**Feruloylmalic acid**

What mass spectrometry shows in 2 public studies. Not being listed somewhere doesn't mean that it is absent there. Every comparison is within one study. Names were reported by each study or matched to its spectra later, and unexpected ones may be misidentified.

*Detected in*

  mother bulb (Corydalis yanhusuo); 1 study
  son bulb (Corydalis yanhusuo); 1 study
  fruit (Prunus armeniaca); 1 study